== Effect of Cct8 deletion on the proteome of mouse CD4 T cells activated with anti-CD3/CD28 for 24 h ==

Naive CD4 T cells from lymph nodes of mice lacking the chaperonin subunit Cct8 in T cells, and from wild-type mice, were stimulated for 24 h with plate-bound anti-CD3 and soluble anti-CD28. CCT folds actin, tubulin and other proteins, and its loss impairs T cell activation and survival.

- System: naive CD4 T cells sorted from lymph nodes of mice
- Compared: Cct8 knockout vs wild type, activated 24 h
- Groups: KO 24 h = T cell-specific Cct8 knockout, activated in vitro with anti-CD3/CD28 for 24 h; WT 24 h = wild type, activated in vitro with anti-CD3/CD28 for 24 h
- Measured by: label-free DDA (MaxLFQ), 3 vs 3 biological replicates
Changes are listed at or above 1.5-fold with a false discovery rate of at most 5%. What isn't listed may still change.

Of 2297 proteins compared, none was higher and 11 lower in “KO 24 h” than in “WT 24 h”.

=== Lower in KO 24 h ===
symbol	accession	protein_name	factor	replicates_agreeing	q
Bsg	P18572	Basigin	7.4x	3/3	0.04
Cct8	P42932	T-complex protein 1 subunit theta	7x	3/3	0.005
Metap2	O08663	Methionine aminopeptidase 2	6.1x	3/3	0.02
Tubb5	P99024	Tubulin beta-5 chain	5.7x	3/3	0.005
Cct7	P80313	T-complex protein 1 subunit eta	5.1x	3/3	0.01
Cct6a	P80317	T-complex protein 1 subunit zeta	4.8x	3/3	0.01
Cct3	P80318	T-complex protein 1 subunit gamma	4.5x	3/3	0.01
Tuba1b	P05213	Tubulin alpha-1B chain	4.2x	3/3	0.007
Sec31a	Q3UPL0	Protein transport protein Sec31A	4.2x	3/3	0.04
Cct5	P80316	T-complex protein 1 subunit epsilon	4.2x	3/3	0.005
Tagln2	Q9WVA4	Transgelin-2	2.5x	3/3	0.02

Besides CCT subunits and tubulins, basigin, methionine aminopeptidase 2 and Sec31A are strongly reduced; basigin normally rises sharply on activation, so its loss may partly reflect a blunted activation response. Knockout T cells are prone to activation-induced death, and only live cells were collected.